Title: Bordetella pertussis BP0627 Probable enoyl-CoA hydratase/isomerase

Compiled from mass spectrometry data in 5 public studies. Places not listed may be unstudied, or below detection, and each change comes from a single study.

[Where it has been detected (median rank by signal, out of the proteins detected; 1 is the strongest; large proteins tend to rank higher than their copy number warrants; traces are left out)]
- cultured cells: no. 200 of 1500 (4 studies, 100 to 290)

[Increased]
- Bordetella pertussis Tohama I cultured in Steiner-Scholte medium | hfq deletion vs wild type, both in iron-depleted medium | 2.7× (n=4)
- Bordetella pertussis Tohama I cells from batch bioreactor cultures in chemically defined Stainer-Scholte-derived medium | 26 h vs 22 h of batch culture | 1.8× (n=3)
- Bordetella pertussis Tohama I cells grown in Stainer-Scholte medium | 50 mM MgSO4 modulating conditions vs non-modulating conditions, in wild type | 6.9× (n=5)

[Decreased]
- Bordetella pertussis Tohama I cultured in Steiner-Scholte medium | hfq deletion vs wild type, both in iron-replete medium | 1.9× (n=4)
- Bordetella pertussis Tohama I cultured in Steiner-Scholte medium | iron-depleted vs iron-replete medium, wild type | 3.9× (n=4)
- Bordetella pertussis Tohama I cells from batch bioreactor cultures in chemically defined Stainer-Scholte-derived medium | 18 h 45 min vs 12 h of batch culture | 1.6× (n=3)